Title: Small molecules identified in canned sauerkraut by LC-MS/MS

Sauerkraut is shredded cabbage fermented by lactic acid bacteria. A canned product was extracted with ethanol and analysed by reversed-phase LC-MS/MS in positive ion mode, with compounds named by matching fragment spectra to libraries.

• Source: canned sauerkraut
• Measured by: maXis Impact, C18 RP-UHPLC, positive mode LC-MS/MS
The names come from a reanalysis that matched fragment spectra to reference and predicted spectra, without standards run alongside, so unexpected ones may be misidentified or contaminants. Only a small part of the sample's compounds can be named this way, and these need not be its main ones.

• Phenylalanine
• Sinapine
• Tetrahydroharman-3-carboxylic acid
• Tryptophan
• Tyrosyl-Valine
• Valylproline

Sinapine is a choline ester of sinapic acid found in cabbage and other Brassica plants. The small dipeptides tyrosyl-valine and valylproline are likely products of protein breakdown during fermentation.